Staphylococcus aureus SAOUHSC_00577, Mevalonate kinase

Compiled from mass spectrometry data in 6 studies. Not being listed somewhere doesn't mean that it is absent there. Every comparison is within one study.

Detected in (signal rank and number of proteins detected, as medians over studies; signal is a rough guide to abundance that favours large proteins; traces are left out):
* cultured cells; #860 of 1500 (5 studies, 660 to 960)

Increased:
* monensin-resistant mutant 1 vs susceptible parent strain, in Staphylococcus aureus USA300 JE2 strains grown in Mueller-Hinton broth: 1.3× (n=2)
* monensin-resistant mutant 3 vs susceptible parent strain, in Staphylococcus aureus USA300 JE2 strains grown in Mueller-Hinton broth: 1.4× (n=2)

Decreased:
* A549 cell infection environment vs TSB medium, in ciprofloxacin-resistant Staphylococcus aureus (strain NCTC 8325 background): 1.7× (n=3)